Interaction partners of endogenously FLAG-tagged TTC30B in human HEK293T cells

TTC30B (IFT70B) is one of two paralogous subunits of intraflagellar transport complex B, which carries cargo along cilia and is required for their assembly. In this experiment a FLAG tag was inserted into the endogenous TTC30B gene of HEK293T cells by CRISPR/Cas9. Cells were serum starved for 16 h to favour ciliogenesis before anti-FLAG affinity purification. Untagged cells that had received an empty Cas9 vector served as the control pull-down.

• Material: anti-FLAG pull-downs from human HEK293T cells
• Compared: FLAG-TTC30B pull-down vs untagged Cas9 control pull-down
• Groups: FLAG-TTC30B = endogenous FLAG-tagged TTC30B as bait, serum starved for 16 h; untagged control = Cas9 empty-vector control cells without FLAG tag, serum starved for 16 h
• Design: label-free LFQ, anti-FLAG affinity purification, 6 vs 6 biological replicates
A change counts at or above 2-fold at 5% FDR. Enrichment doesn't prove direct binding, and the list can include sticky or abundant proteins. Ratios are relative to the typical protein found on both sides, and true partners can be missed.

Of 1813 proteins tested, 39 were enriched.

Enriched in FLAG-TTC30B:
IFT172: 150-fold, 6/6 agree, q=6e-05; IFT74: 94-fold, 6/6 agree, q=2e-07; IFT52: 92-fold, 6/6 agree, q=3e-08; IFT56: 79-fold, 6/6 agree, q=7e-07; IFT81: 79-fold, 6/6 agree, q=7e-11; IFT80: 55-fold, 6/6 agree, q=7e-07; IFT27: 14-fold, 6/6 agree, q=3e-08; IFT25: 12-fold, 6/6 agree, q=2e-09; TRMT11: 3.4-fold, 6/6 agree, q=0.0002; CPVL: 2.8-fold, 6/6 agree, q=7e-07; KCTD17: 2.8-fold, 6/6 agree, q=1e-06; FAM76B: 2.6-fold, 6/6 agree, q=4e-05; NOL6: 2.5-fold, 6/6 agree, q=4e-05; SNRPD3: 2.5-fold, 6/6 agree, q=1e-05; CHD1: 2.5-fold, 6/6 agree, q=0.0001; RADIL: 2.4-fold, 6/6 agree, q=2e-05; KRI1: 2.3-fold, 6/6 agree, q=5e-05; APOBEC3C: 2.3-fold, 6/6 agree, q=0.0001; LIAT1: 2.3-fold, 6/6 agree, q=0.0005; ERAL1: 2.2-fold, 4/4 agree, q=0.002; PHRF1: 2.2-fold, 6/6 agree, q=0.002; MCM5: 2.2-fold, 6/6 agree, q=0.0001; GLYR1: 2.2-fold, 6/6 agree, q=4e-05; SPIN2B/SPIN2A: 2.1-fold, 6/6 agree, q=0.0005; MYO5B: 2-fold, 6/6 agree, q=0.001; PRPF31: 2-fold, 6/6 agree, q=7e-05.
MCM7: 2-fold, 6/6 agree, q=0.008.

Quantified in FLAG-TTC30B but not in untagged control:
IFT88: 6/6 replicates; IFT70B: 6/6 replicates; IFT22: 6/6 replicates; IFT20: 6/6 replicates; CLUAP1: 6/6 replicates; TRAF3IP1: 6/6 replicates; CROCC: 6/6 replicates; PURB: 5/6 replicates; HP1BP3: 5/6 replicates; AQR: 5/6 replicates; FBXO3: 6/6 replicates; THOC7: 5/6 replicates.

The bait, TTC30B/IFT70B, was detected only in the tagged pull-downs. It brought down the full set of IFT-B subunits, including IFT172, IFT81, IFT74, IFT52, IFT88, IFT22, IFT20, CLUAP1 and TRAF3IP1. The ciliary rootlet protein rootletin (CROCC) was also found only with the bait. Many of the weaker hits beyond the IFT-B complex are nuclear or RNA-processing proteins with small enrichments, and they may partly reflect background binding.